# tomm40 – Mitochondrial import receptor subunit TOM40 homolog isoform X1, Danio rerio

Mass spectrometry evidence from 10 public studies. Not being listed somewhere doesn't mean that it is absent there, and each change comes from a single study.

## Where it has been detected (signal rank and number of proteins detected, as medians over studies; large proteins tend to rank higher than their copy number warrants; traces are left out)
• ventricle — rank 1100 of 5000 (1 study)
• heart atrium — rank 530 of 830 (1 study)
• atrium — rank 1400 of 5300 (1 study)
• larva — rank 800 of 1300 (1 study)
• PAC2 cells — rank 1800 of 6400 (1 study)
• larval trunk — rank 1800 of 5700 (1 study)
• endothelial cells — rank 1200 of 2000 (1 study)
• embryo — rank 2200 of 5700 (2 studies, 1900 to 2500)
• sperm — rank 2100 of 4700 (1 study)
• liver — rank 2400 of 5200 (1 study)